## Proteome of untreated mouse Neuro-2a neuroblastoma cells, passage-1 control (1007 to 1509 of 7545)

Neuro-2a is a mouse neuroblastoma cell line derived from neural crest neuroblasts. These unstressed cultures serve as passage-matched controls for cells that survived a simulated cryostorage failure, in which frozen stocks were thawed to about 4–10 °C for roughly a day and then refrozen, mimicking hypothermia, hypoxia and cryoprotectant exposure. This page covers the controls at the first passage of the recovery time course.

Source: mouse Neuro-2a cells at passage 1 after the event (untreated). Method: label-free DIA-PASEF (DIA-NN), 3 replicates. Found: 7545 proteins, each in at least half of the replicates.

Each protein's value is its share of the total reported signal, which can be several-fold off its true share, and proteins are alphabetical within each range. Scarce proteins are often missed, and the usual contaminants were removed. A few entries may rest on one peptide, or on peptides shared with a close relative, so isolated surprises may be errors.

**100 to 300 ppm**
* Abcb10, ATP-binding cassette sub-family B member 10, mitochondrial
* Abce1, ATP-binding cassette sub-family E member 1
* Abcf1, ATP-binding cassette sub-family F member 1
* Abcf2, ATP-binding cassette sub-family F member 2
* Acaa2, 3-ketoacyl-CoA thiolase, mitochondrial
* Acad9, Complex I assembly factor ACAD9, mitochondrial
* Acadl, Long-chain specific acyl-CoA dehydrogenase, mitochondrial
* Acadvl, Very long-chain specific acyl-CoA dehydrogenase, mitochondrial
* Acbd5, Acyl-CoA-binding domain-containing protein 5
* Acot13, Acyl-coenzyme A thioesterase 13
* Acot7, Cytosolic acyl coenzyme A thioester hydrolase
* Acsl3, Fatty acid CoA ligase Acsl3
* Actn3/Actn2, Alpha-actinin-3
* Actr1a, Alpha-centractin
* Adrm1, Proteasomal ubiquitin receptor ADRM1
* Adsl, Adenylosuccinate lyase
* Adss2, Adenylosuccinate synthetase isozyme 2
* Afg3l1, Mitochondrial inner membrane m-AAA protease component AFG3L1
* Afg3l2, Mitochondrial inner membrane m-AAA protease component AFG3L2
* Agk, Acylglycerol kinase, mitochondrial
* Agpat4, 1-acyl-sn-glycerol-3-phosphate acyltransferase delta
* Agps, Alkyldihydroxyacetonephosphate synthase, peroxisomal
* Aifm1, Apoptosis-inducing factor 1, mitochondrial
* Aimp2, Aminoacyl tRNA synthase complex-interacting multifunctional protein 2
* Ak3, GTP:AMP phosphotransferase AK3, mitochondrial
* Akap8, A-kinase anchor protein 8
* Akap8l, A-kinase anchor protein 8-like
* Aldh1b1, Aldehyde dehydrogenase X, mitochondrial
* Aldh1l1/Aldh1l2, Cytosolic 10-formyltetrahydrofolate dehydrogenase
* Ankrd17, Ankyrin repeat domain-containing protein 17
* Anp32e, Acidic leucine-rich nuclear phosphoprotein 32 family member E
* Ap2a1, AP-2 complex subunit alpha-1
* Ap3b2/Ap3b1, AP-3 complex subunit beta-2
* Apmap, Adipocyte plasma membrane-associated protein
* App, Amyloid-beta precursor protein
* Arf4, ADP-ribosylation factor 4
* Arf5, ADP-ribosylation factor 5
* Arhgef2, Rho guanine nucleotide exchange factor 2
* Arl6ip1, ADP-ribosylation factor-like protein 6-interacting protein 1
* Arl8b/Arl8a, ADP-ribosylation factor-like protein 8B
* Asl, Argininosuccinate lyase
* Atad1, Outer mitochondrial transmembrane helix translocase
* Atad2, ATPase family AAA domain-containing protein 2
* Atp13a1, Endoplasmic reticulum transmembrane helix translocase
* Atp2b3, Calcium-transporting ATPase
* Atp6v1c1, V-type proton ATPase subunit C 1
* Atp6v1h, V-type proton ATPase subunit H
* Atxn10, Ataxin-10
* Atxn2l, Ataxin-2-like protein
* Babam1, BRISC and BRCA1-A complex member 1
* Bag2, BAG family molecular chaperone regulator 2
* Bag6, Large proline-rich protein BAG6
* Bcap29, B-cell receptor-associated protein 29
* Bcas2, Pre-mRNA-splicing factor SPF27
* Blmh, Bleomycin hydrolase
* Bola1, BolA-like protein 1
* Bop1, Ribosome biogenesis protein BOP1
* Bri3bp, BRI3-binding protein
* Bzw1, eIF5-mimic protein 2
* Bzw2, eIF5-mimic protein 1
* Camk2d, Calcium/calmodulin-dependent protein kinase type II subunit delta
* Capn6, Calpain-6
* Capza1, F-actin-capping protein subunit alpha-1
* Card19, Caspase recruitment domain-containing protein 19
* Cars1, Cysteine--tRNA ligase, cytoplasmic
* Casp3, Caspase-3
* Cavin2, Caveolae-associated protein 2
* Ccar2, Cell cycle and apoptosis regulator protein 2
* Ccnyl1, Cyclin-Y-like protein 1
* Cd151, CD151 antigen
* Cd164, Sialomucin core protein 24
* Cdc5l, Cell division cycle 5-like protein
* Cdc73, Parafibromin
* Cdk1, Cyclin-dependent kinase 1
* Celf1, CUGBP Elav-like family member 1
* Cers5, Ceramide synthase 5
* Cfdp1, Craniofacial development protein 1
* Cggbp1, CGG triplet repeat-binding protein 1
* Chchd3, MICOS complex subunit Mic19
* Chchd6, MICOS complex subunit Mic25
* Chmp4b, Charged multivesicular body protein 4b
* Chmp6, Charged multivesicular body protein 6
* Chtop, Chromatin target of PRMT1 protein
* Ciapin1, Anamorsin
* Cisd2, CDGSH iron-sulfur domain-containing protein 2
* Clic4, Chloride intracellular channel protein 4
* Clns1a, Methylosome subunit pICln
* Cnbp, CCHC-type zinc finger nucleic acid binding protein
* Col4a2, Collagen alpha-2(IV) chain
* Copa, Coatomer subunit alpha
* Copb1, Coatomer subunit beta
* Cops3, COP9 signalosome complex subunit 3
* Cops4, COP9 signalosome complex subunit 4
* Cops5, COP9 signalosome complex subunit 5
* Cops8, COP9 signalosome complex subunit 8
* Coq7, NADPH-dependent 3-demethoxyubiquinone 3-hydroxylase, mitochondrial
* Cox6b1, Cytochrome c oxidase subunit 6B1
* Cpd, Carboxypeptidase D
* Cpsf3, Cleavage and polyadenylation specificity factor subunit 3
* Cpsf6, Cleavage and polyadenylation specificity factor subunit 6
* Cpsf7, Cleavage and polyadenylation specificity factor subunit 7
* Creld1, Protein disulfide isomerase Creld1
* Crem/Atf1/Creb1, cAMP-responsive element modulator
* Csde1, Cold shock domain-containing protein E1
* Cse1l, Exportin-2
* Csrp1, Cysteine and glycine-rich protein 1
* Ctbp1/Ctbp2, C-terminal-binding protein 1
* Ctcf, Transcriptional repressor CTCF
* Cthrc1, Collagen triple helix repeat-containing protein 1
* Ctla2a, Protein CTLA-2-alpha
* Ctnnbl1, Beta-catenin-like protein 1
* Ctsa, Lysosomal protective protein
* Cul3, Cullin-3
* Cwc15, Spliceosome-associated protein CWC15 homolog
* Cwc27, Spliceosome-associated protein CWC27 homolog
* Cybc1, Cytochrome b-245 chaperone 1
* Cyp51a1, Lanosterol 14-alpha demethylase
* Cyrib/Cyria, CYFIP-related Rac1 interactor B
* Dbi, Acyl-CoA-binding protein
* Dcps, m7GpppX diphosphatase
* Ddah2, Putative hydrolase DDAH2
* Ddb1, DNA damage-binding protein 1
* Ddrgk1, DDRGK domain-containing protein 1
* Ddx1, ATP-dependent RNA helicase DDX1
* Ddx17, Probable ATP-dependent RNA helicase DDX17
* Ddx23, RNA helicase
* Ddx42, ATP-dependent RNA helicase DDX42
* Ddx47, Probable ATP-dependent RNA helicase DDX47
* Ddx52, Probable ATP-dependent RNA helicase DDX52
* Ddx6, Probable ATP-dependent RNA helicase DDX6
* Decr1, 2,4-dienoyl-CoA reductase [(3E)-enoyl-CoA-producing], mitochondrial
* Dhrs1, Dehydrogenase/reductase SDR family member 1
* Dhrs4, Dehydrogenase/reductase SDR family member 4
* Dhrs7, Dehydrogenase/reductase SDR family member 7
* Dimt1, Dimethyladenosine transferase
* Disp2, Protein dispatched homolog 2
* Dnaja3, DnaJ homolog subfamily A member 3, mitochondrial
* Dnajb1, DnaJ homolog subfamily B member 1
* Dnajb6, DnaJ homolog subfamily B member 6
* Dnajc11, DnaJ homolog subfamily C member 11
* Dnajc15, DnaJ homolog subfamily C member 15
* Dnajc3, DnaJ homolog subfamily C member 3
* Dpm1, Dolichol-phosphate mannosyltransferase subunit 1
* Drosha, Ribonuclease 3
* Dync1h1, Cytoplasmic dynein 1 heavy chain 1
* Ech1, Delta(3,5)-Delta(2,4)-dienoyl-CoA isomerase, mitochondrial
* Eci1, Enoyl-CoA delta isomerase 1, mitochondrial
* Edc4, Enhancer of mRNA-decapping protein 4
* Edf1, Endothelial differentiation-related factor 1
* Eea1, Early endosome antigen 1
* Eif2a, Eukaryotic translation initiation factor 2A
* Eif3k, Eukaryotic translation initiation factor 3 subunit K
* Eif4g2, Eukaryotic translation initiation factor 4 gamma 2
* Eif5, Eukaryotic translation initiation factor 5
* Elavl2, ELAV-like protein 2
* Elob, Elongin-B
* Emc1, ER membrane protein complex subunit 1
* Emc7, Endoplasmic reticulum membrane protein complex subunit 7
* Enpp1, Ectonucleotide pyrophosphatase/phosphodiesterase family member 1
* Ergic1, Endoplasmic reticulum-Golgi intermediate compartment protein 1
* Ermp1, Endoplasmic reticulum metallopeptidase 1
* Erp44, Endoplasmic reticulum resident protein 44
* Esyt1, Extended synaptotagmin-1
* Etfdh, Electron transfer flavoprotein-ubiquinone oxidoreductase, mitochondrial
* Exog, Nuclease EXOG, mitochondrial
* Fam136a, Protein FAM136A
* Fam98b, Protein FAM98B
* Farsa, Phenylalanine--tRNA ligase alpha subunit
* Farsb, Phenylalanine--tRNA ligase beta subunit
* Fbln1, Fibulin-1
* Fdxr, NADPH:adrenodoxin oxidoreductase, mitochondrial
* Fech, Ferrochelatase, mitochondrial
* Fis1, Mitochondrial fission 1 protein
* Fkbp11, Peptidyl-prolyl cis-trans isomerase FKBP11
* Fkbp5, Peptidyl-prolyl cis-trans isomerase FKBP5
* Fkbp8, Peptidyl-prolyl cis-trans isomerase FKBP8
* Fkbp9, Peptidyl-prolyl cis-trans isomerase FKBP9
* Ftsj3, pre-rRNA 2'-O-ribose RNA methyltransferase FTSJ3
* Fxn, Frataxin, mitochondrial
* G3bp2, Ras GTPase-activating protein-binding protein 2
* Galnt2, Polypeptide N-acetylgalactosaminyltransferase 2
* Gba1, Lysosomal acid glucosylceramidase
* Ginm1, Glycoprotein integral membrane protein 1
* Glg1, Golgi apparatus protein 1
* Glo1, Lactoylglutathione lyase
* Gna11, Guanine nucleotide-binding protein subunit alpha-11
* Gna13, Guanine nucleotide-binding protein subunit alpha-13
* Gnl3, Guanine nucleotide-binding protein-like 3
* Gns, N-acetylglucosamine-6-sulfatase
* GOLGA7B/Golga7, Golgin subfamily A member 7B
* Golm2, Protein GOLM2
* Gpd2, Glycerol-3-phosphate dehydrogenase, mitochondrial
* Grk6, G protein-coupled receptor kinase 6
* H2-L/H2-D1, H-2 class I histocompatibility antigen, L-D alpha chain
* Hdgfl3, Hepatoma-derived growth factor-related protein 3
* Hdlbp, Vigilin
* Heatr1, HEAT repeat-containing protein 1
* Hebp1, Heme-binding protein 1
* Hectd1, E3 ubiquitin-protein ligase HECTD1
* Hexa, Beta-hexosaminidase subunit alpha
* Hic2, Hypermethylated in cancer 2 protein
* Hp1bp3, Heterochromatin protein 1-binding protein 3
* Hs2st1, Heparan sulfate 2-O-sulfotransferase 1
* Htra4/Htra2, Serine protease HTRA4
* Ica1l/Ica1, Islet cell autoantigen 1-like protein
* Icam2, Intercellular adhesion molecule 2
* Idh3g, Isocitrate dehydrogenase [NAD] subunit gamma 1, mitochondrial
* Ik, Protein Red
* Impact, Protein IMPACT
* Iqgap1, Ras GTPase-activating-like protein IQGAP1
* Isy1, Pre-mRNA-splicing factor ISY1 homolog
* Itm2b, Integral membrane protein 2B
* Ivd, Isovaleryl-CoA dehydrogenase, mitochondrial
* Jagn1, Protein jagunal homolog 1
* Jpt1, Jupiter microtubule associated homolog 1
* Kif2a, Kinesin-like protein KIF2A
* Kif3a/Kif3b, Kinesin-like protein KIF3A
* Kif5b, Kinesin-1 heavy chain
* Klc2, Kinesin light chain 2
* Krr1, KRR1 small subunit processome component homolog
* L1cam, Neural cell adhesion molecule L1
* Larp7, La-related protein 7
* Ldlr, Low-density lipoprotein receptor
* Lias, Lipoyl synthase, mitochondrial
* Lin28a, Protein lin-28 homolog A
* Lnpep, Leucyl-cystinyl aminopeptidase
* Lnpk, Endoplasmic reticulum junction formation protein lunapark
* Lrpap1, Alpha-2-macroglobulin receptor-associated protein
* Lrrc47, Leucine-rich repeat-containing protein 47
* Lsg1, Large subunit GTPase 1 homolog
* Lsm7, U6 snRNA-associated Sm-like protein LSm7
* Lsm8, U6 snRNA-associated Sm-like protein LSm8
* Lss, Lanosterol synthase
* Lta4h, Leukotriene A-4 hydrolase
* Lyar, Cell growth-regulating nucleolar protein
* Macf1, Microtubule-actin cross-linking factor 1, isoforms 1/2/3/4
* Maco1, Macoilin
* Magt1, Dolichyl-diphosphooligosaccharide--protein glycosyltransferase subunit MAGT1
* Mapk6/Mapk3/Mapk4/…, Mitogen-activated protein kinase 6
* Mapre1, Microtubule-associated protein RP/EB family member 1
* Mars1, Methionine--tRNA ligase, cytoplasmic
* Mat2a, S-adenosylmethionine synthase isoform type-2
* Mbnl2, Muscleblind-like protein 2
* Mcm2, DNA replication licensing factor MCM2
* Mdc1, Mediator of DNA damage checkpoint protein 1
* Me2, NAD-dependent malic enzyme, mitochondrial
* Mesd, LRP chaperone MESD
* Mfap1a/Mfap1b, Microfibrillar-associated protein 1A
* Mia3, Transport and Golgi organization protein 1 homolog
* Micos10, MICOS complex subunit Mic10
* Mki67, Proliferation marker protein Ki-67
* Mlec, Malectin
* Mlf2, Myeloid leukemia factor 2
* Mocs1, Molybdenum cofactor biosynthesis protein 1
* Mocs3, Adenylyltransferase and sulfurtransferase MOCS3
* Mogs, Mannosyl-oligosaccharide glucosidase
* Mpst, 3-mercaptopyruvate sulfurtransferase
* Mrpl28, Large ribosomal subunit protein bL28m
* Mrpl30, Large ribosomal subunit protein uL30m
* Mrpl38, Large ribosomal subunit protein mL38
* Mrpl39, Large ribosomal subunit protein mL39
* Mrpl40, Large ribosomal subunit protein mL40
* Mrpl46, Large ribosomal subunit protein mL46
* Mrpl47, Large ribosomal subunit protein uL29m
* Mrpl50, Large ribosomal subunit protein mL50
* Mrpl54, Large ribosomal subunit protein mL54
* Mrps10, Small ribosomal subunit protein uS10m
* Mrps16, Small ribosomal subunit protein bS16m
* Mrps26, Small ribosomal subunit protein mS26
* Mrps27, Small ribosomal subunit protein mS27
* Mrps28, Small ribosomal subunit protein bS1m
* Mrps30, Large ribosomal subunit protein mL65
* Mrps31, Small ribosomal subunit protein mS31
* Mrps34, Small ribosomal subunit protein mS34
* Mrps35, Small ribosomal subunit protein mS35
* Mrps5, Small ribosomal subunit protein uS5m
* Mrps6, Small ribosomal subunit protein bS6m
* Msi2, RNA-binding protein Musashi homolog 2
* Mta2, Metastasis-associated protein MTA2
* Mtarc2, Mitochondrial amidoxime reducing component 2
* Mtch2, Mitochondrial carrier homolog 2
* Mtcl2, Microtubule cross-linking factor 2
* Mtcl3, Microtubule cross-linking factor 3
* Mthfd1, C-1-tetrahydrofolate synthase, cytoplasmic
* Mtpn, Myotrophin
* Mxra7, Matrix-remodeling-associated protein 7
* Naa50, N-alpha-acetyltransferase 50
* Nap1l4, Nucleosome assembly protein 1-like 4
* Napg, Gamma-soluble NSF attachment protein
* Nat10, RNA cytidine acetyltransferase
* Ndufa13, NADH dehydrogenase [ubiquinone] 1 alpha subcomplex subunit 13
* Ndufa5, NADH dehydrogenase [ubiquinone] 1 alpha subcomplex subunit 5
* Ndufa7, NADH dehydrogenase [ubiquinone] 1 alpha subcomplex subunit 7
* Ndufaf2, NADH dehydrogenase [ubiquinone] 1 alpha subcomplex assembly factor 2
* Ndufb1, NADH dehydrogenase [ubiquinone] 1 beta subcomplex subunit 1
* Ndufb10, NADH dehydrogenase [ubiquinone] 1 beta subcomplex subunit 10
* Ndufb3, NADH dehydrogenase [ubiquinone] 1 beta subcomplex subunit 3
* Ndufs3, NADH dehydrogenase [ubiquinone] iron-sulfur protein 3, mitochondrial
* Ndufs4, NADH dehydrogenase [ubiquinone] iron-sulfur protein 4, mitochondrial
* Ndufs5, NADH dehydrogenase [ubiquinone] iron-sulfur protein 5
* Ndufv1, NADH dehydrogenase [ubiquinone] flavoprotein 1, mitochondrial
* Ndufv3, Complex I-9kD
* Nefh, Neurofilament heavy polypeptide
* Nenf, Neudesin
* Neo1, Neogenin
* Nisch, Nischarin
* Nnt, NAD(P) transhydrogenase, mitochondrial
* Nob1, RNA-binding protein NOB1
* Noc2l, Nucleolar complex protein 2 homolog
* Nol11, Nucleolar protein 11
* Npc2, NPC intracellular cholesterol transporter 2
* Nrde2, Nuclear exosome regulator NRDE2
* Nsa2, Ribosome biogenesis protein NSA2 homolog
* Nt5dc3, 5'-nucleotidase domain-containing protein 3
* Nucb2, Nucleobindin-2
* Nudt5, ADP-sugar pyrophosphatase
* Nufip2, FMR1-interacting protein NUFIP2
* Nup107, Nuclear pore complex protein Nup107
* Nup133, Nuclear pore complex protein Nup133
* Nup155, Nuclear pore complex protein Nup155
* Nup205, Nucleoporin 205
* Nup210, Nuclear pore membrane glycoprotein 210
* Nup214, Nuclear pore complex protein Nup214
* Nup50, Nuclear pore complex protein Nup50
* Nup54, Nuclear pore complex protein Nup54
* Nup98, Nuclear pore complex protein Nup98-Nup96
* Nxf1, Nuclear RNA export factor 1
* Ogdhl, Oxoglutarate dehydrogenase (succinyl-transferring)
* Opa1, Dynamin-like GTPase OPA1, mitochondrial
* Oxa1l, Mitochondrial inner membrane protein OXA1L
* P10404, MLV-related proviral Env polyprotein
* Pabpc4, Polyadenylate-binding protein
* Pacsin2, Protein kinase C and casein kinase substrate in neurons protein 2
* Pak2, Serine/threonine-protein kinase PAK 2
* Pc, Pyruvate carboxylase, mitochondrial
* Pcbd1/Pcbd2, Pterin-4-alpha-carbinolamine dehydratase
* Pcm1, Pericentriolar material 1 protein
* Pdia5, Protein disulfide-isomerase A5
* Pes1, Pescadillo homolog
* Pfn2, Profilin-2
* Pgam5, Serine/threonine-protein phosphatase PGAM5, mitochondrial
* Picalm, Phosphatidylinositol-binding clathrin assembly protein
* Pip4p1, Type 1 phosphatidylinositol 4,5-bisphosphate 4-phosphatase
* Plbd2, Putative phospholipase B-like 2
* Poglut2, Protein O-glucosyltransferase 2
* Polr2a, DNA-directed RNA polymerase II subunit RPB1
* Polr2e, DNA-directed RNA polymerases I, II, and III subunit RPABC1
* Polr2l, DNA-directed RNA polymerases I, II, and III subunit RPABC5
* Ppan, Suppressor of SWI4 1 homolog
* Ppih, Peptidyl-prolyl cis-trans isomerase H
* Ppp1r18, Phostensin
* Prdx5, Peroxiredoxin-5, mitochondrial
* Prdx6, Peroxiredoxin-6
* Preb, Guanine nucleotide-exchange factor SEC12
* Prkaca/Prkacb, cAMP-dependent protein kinase catalytic subunit alpha
* Prpf3, U4/U6 small nuclear ribonucleoprotein Prp3
* Prps1, Ribose-phosphate pyrophosphokinase 1
* Psma2, Proteasome subunit alpha type-2
* Psmb2, Proteasome subunit beta type-2
* Psmc3, 26S proteasome regulatory subunit 6A
* Psmc4, 26S proteasome regulatory subunit 6B
* Psmc5, 26S proteasome regulatory subunit 8
* Psmd1, 26S proteasome non-ATPase regulatory subunit 1
* Psmd3, 26S proteasome non-ATPase regulatory subunit 3
* Psmd8, 26S proteasome non-ATPase regulatory subunit 8
* Psph, Phosphoserine phosphatase
* Ptpn23, Tyrosine-protein phosphatase non-receptor type 23
* Ptrh2, Peptidyl-tRNA hydrolase 2, mitochondrial
* Pum3, Pumilio homolog 3
* Pwp1, Periodic tryptophan protein 1 homolog
* Qdpr, Dihydropteridine reductase
* Rab35, Ras-related protein Rab-35
* Rab5a, Ras-related protein Rab-5A
* Rab5b, Ras-related protein Rab-5B
* Rae1, mRNA export factor
* Rala, Ras-related protein Ral-A
* Rars2, Probable arginine--tRNA ligase, mitochondrial
* Rbm15, RNA-binding protein 15
* Rbm18, Probable RNA-binding protein 18
* Rbm19, Probable RNA-binding protein 19
* Rbm25, RNA-binding protein 25
* Rbm28, RNA-binding protein 28
* Rbms1, RNA-binding motif, single-stranded-interacting protein 1
* Rbmxl1, RNA binding motif protein, X-linked-like-1
* Rer1, Protein RER1
* Rhox2a, Reproductive homeobox 2A
* Rmdn3, Regulator of microtubule dynamics protein 3
* Rnf2, E3 ubiquitin-protein ligase RING2
* Rnf20, E3 ubiquitin-protein ligase BRE1A
* Rpa2, Replication protein A 32 kDa subunit
* Rpl23, Large ribosomal subunit protein uL14
* Rpl32, Large ribosomal subunit protein eL32
* Rrp12, RRP12-like protein
* Rrp15, RRP15-like protein
* RTRAF, RNA transcription, translation and transport factor protein
* Ruvbl2, RuvB-like 2
* Rwdd1, RWD domain-containing protein 1
* S100a10, Protein S100-A10
* Sacm1l, Phosphatidylinositol-3-phosphatase SAC1
* Safb2, Scaffold attachment factor B2
* Samm50, Sorting and assembly machinery component 50 homolog
* Sap130, Histone deacetylase complex subunit SAP130
* Saraf, Store-operated calcium entry-associated regulatory factor
* Sars2, Serine--tRNA ligase, mitochondrial
* Sart1, U4/U6.U5 tri-snRNP-associated protein 1
* Scamp3, Secretory carrier-associated membrane protein 3
* Scarb1, Scavenger receptor class B member 1
* Scn2a, Sodium channel protein type 2 subunit alpha
* Scrib, Protein scribble homolog
* Scyl2, SCY1-like protein 2
* Sdcbp, Syntenin-1
* Sec13, Protein SEC13 homolog
* Sec22b, Vesicle-trafficking protein SEC22b
* Sf3b5, Splicing factor 3B subunit 5
* Sgpl1, Sphingosine-1-phosphate lyase 1
* Shmt1, Serine hydroxymethyltransferase, cytosolic
* Skic8, Superkiller complex protein 8
* Slc16a1, Monocarboxylate transporter 1
* Slc1a4, Neutral amino acid transporter A
* Slc2a3, Solute carrier family 2, facilitated glucose transporter member 3
* Slc38a1, Sodium-coupled neutral amino acid symporter 1
* Sltm, SAFB-like transcription modulator
* Smarca4/Smarca2, SWI/SNF-related matrix-associated actin-dependent regulator of chromatin subfamily A member 4
* Smarcd1, SWI/SNF-related matrix-associated actin-dependent regulator of chromatin subfamily D member 1
* Smc2, Structural maintenance of chromosomes protein 2
* Smc4, Structural maintenance of chromosomes protein 4
* Smpdl3b, Acid sphingomyelinase-like phosphodiesterase 3b
* Smu1, WD40 repeat-containing protein SMU1
* Snap23, Synaptosomal-associated protein 23
* Snrpd1, Small nuclear ribonucleoprotein Sm D1
* Snx1/Snx2, Sorting nexin-1
* Snx6, Sorting nexin-6
* Spc24, Kinetochore protein Spc24
* Spcs3, Signal peptidase complex subunit 3
* Srp14, Signal recognition particle 14 kDa protein
* Srp72, Signal recognition particle subunit SRP72
* Srsf11, Serine and arginine-rich-splicing factor 11
* Stmn2, Stathmin-2
* Strap, Serine-threonine kinase receptor-associated protein
* Stub1, E3 ubiquitin-protein ligase CHIP
* Stx1a, Syntaxin-1A
* Stx7, Syntaxin-7
* Sv2c, Synaptic vesicle glycoprotein 2C
* Syn1, Synapsin-1
* Syne2, Nesprin-2
* Syt1/Syt2, Synaptotagmin-1
* Taf15, TAF15 RNA polymerase II, TATA box binding protein (TBP)-associated factor
* Taf5, Transcription initiation factor TFIID subunit 5
* Taldo1, Transaldolase
* Tars1, Threonine--tRNA ligase 1, cytoplasmic
* Tbl3, Transducin beta-like protein 3
* Tecr, Very-long-chain enoyl-CoA reductase
* Tfb1m, Dimethyladenosine transferase 1, mitochondrial
* Thoc3, THO complex subunit 3
* Tia1/Tial1, Cytotoxic granule associated RNA binding protein TIA1
* Timm17a, Mitochondrial import inner membrane translocase subunit Tim17-A
* Tm9sf5, Transmembrane 9 superfamily member
* Tmco1, Calcium load-activated calcium channel
* Tmed5, Transmembrane emp24 domain-containing protein 5
* Tmem126a, Transmembrane protein 126A
* Tmem33, Transmembrane protein 33
* Tmem43, Transmembrane protein 43
* Tmod3, Tropomodulin-3
* Tomm20, Mitochondrial import receptor subunit TOM20 homolog
* Tox4, TOX high mobility group box family member 4
* Tpp2, Tripeptidyl-peptidase 2
* Trappc3, Trafficking protein particle complex subunit 3
* Trim32, E3 ubiquitin-protein ligase TRIM32
* Trrap, Transformation/transcription domain-associated protein
* Txlna, Alpha-taxilin
* Txndc5, Thioredoxin domain-containing protein 5
* Txnl1, Thioredoxin-like protein 1
* Txnrd1, Thioredoxin reductase 1, cytoplasmic
* Ube2m, NEDD8-conjugating enzyme Ubc12
* Ubl4a, Ubiquitin-like protein 4A
* Ubqln1, Ubiquilin-1
* Unc5c, Netrin receptor UNC5C
* Upf1, Regulator of nonsense transcripts 1
* Uso1, General vesicular transport factor p115
* Usp36, Ubiquitin carboxyl-terminal hydrolase 36
* Usp5, Ubiquitin carboxyl-terminal hydrolase 5
* Utp18, U3 small nucleolar RNA-associated protein 18 homolog
* Utp3, Something about silencing protein 10
* Vma22, Vacuolar ATPase assembly protein VMA22
* Vmp1, Vacuole membrane protein 1
* Vps25, Vacuolar protein-sorting-associated protein 25
* Vps35, Vacuolar protein sorting-associated protein 35
* Wars1, Tryptophan--tRNA ligase, cytoplasmic
* Washc2, WASH complex subunit 2
* Wbp11, WW domain-binding protein 11
* Wbp2, WW domain-binding protein 2
* Wdr18, WD repeat-containing protein 18
* Wdr36, WD repeat domain 36
* Wdr75, WD repeat-containing protein 75
* Wwc2, Protein WWC2
* Xpo1, Exportin-1
* Xrn2, 5'-3' exoribonuclease 2
* Yars2, Tyrosine--tRNA ligase, mitochondrial
* Yme1l1, ATP-dependent zinc metalloprotease YME1L1
* Ythdf2, YTH domain-containing family protein 2
* Zcrb1, Zinc finger CCHC-type and RNA-binding motif-containing protein 1
* Znf207, BUB3-interacting and GLEBS motif-containing protein ZNF207
* Znf593, Zinc finger protein 593